**OPG077 Telomere-binding protein OPG077 in Vaccinia virus**

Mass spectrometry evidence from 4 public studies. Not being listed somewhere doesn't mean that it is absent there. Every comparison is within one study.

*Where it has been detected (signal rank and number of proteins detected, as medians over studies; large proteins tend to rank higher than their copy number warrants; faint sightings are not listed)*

HFFF-TERT fibroblasts (Homo sapiens with Vaccinia virus)  rank 13 of 7200 (1 study)
THP-1 macrophages (Homo sapiens with Vaccinia virus)  rank 59 of 7200 (1 study)

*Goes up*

human HFFF-TERT fibroblasts; vaccinia virus 6 h vs 18 h mock: 6.6× (n=3)
human HFFF-TERT fibroblasts; vaccinia virus 8 h vs 18 h mock: 15× (n=3)
human HFFF-TERT fibroblasts; vaccinia virus 12 h vs 18 h mock: 27× (n=3)
human HFFF-TERT fibroblasts; vaccinia virus 18 h vs 18 h mock: 37× (n=3)
human HFFF-TERT fibroblasts; vaccinia virus vs mock, both with AraC for 6 h: 1.6× (n=3)
human HFFF-TERT fibroblasts, cell-surface glycoprotein enrichment; vaccinia virus infection (18 h) vs mock: 15× (n=2)
human HFFF-TERT telomerase-immortalised foreskin fibroblasts; MVA infection (4 h) vs mock-infected: 11× (n=2)
human HFFF-TERT telomerase-immortalised foreskin fibroblasts; MVA infection (8 h) vs mock-infected: 24× (n=2)
human HFFF-TERT telomerase-immortalised foreskin fibroblasts; MVA infection (12 h) vs mock-infected: 33× (n=2)
human HFFF-TERT telomerase-immortalised foreskin fibroblasts; MVA infection (18 h) vs mock-infected: 35× (n=2)
human HFFF-TERT telomerase-immortalised foreskin fibroblasts; MVA infection with cytosine arabinoside (18 h) vs mock-infected: 29× (n=2)
human PANC-1 pancreatic carcinoma cells; vvDD-IL15 vaccinia virus infection vs mock: 8× (n=4)
human PANC-1 pancreatic carcinoma cells; vvDD-IL2 vaccinia virus infection vs mock: 7.6× (n=4)
PMA-differentiated human THP-1 macrophages; MVA infection (4 h) vs mock-infected (4 h): 36× (n=2)
PMA-differentiated human THP-1 macrophages; MVA infection (12 h) vs mock-infected (12 h): 180× (n=2)
PMA-differentiated human THP-1 macrophages; MVA infection with cytosine arabinoside (12 h) vs mock-infected (12 h): 130× (n=2)

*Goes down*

human HFFF-TERT fibroblasts; MG132 (from 2 h after infection) vs no MG132, in vaccinia virus infection at 12 h: 1.8× (n=3)

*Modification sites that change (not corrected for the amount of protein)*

S118 phosphorylation (P16714): human PANC-1 pancreatic carcinoma cells; vvDD-IL2 vaccinia virus infection vs mock: 2.1× higher (n=4)
S12 phosphorylation (P16714): human PANC-1 pancreatic carcinoma cells; vvDD-IL2 vaccinia virus infection vs mock: 1.6× higher (n=4)
S175 phosphorylation (P16714): human PANC-1 pancreatic carcinoma cells; vvDD-IL2 vaccinia virus infection vs mock: 5.2× higher (n=4)
S61 phosphorylation (P16714): human PANC-1 pancreatic carcinoma cells; vvDD-IL2 vaccinia virus infection vs mock: 18× higher (n=4)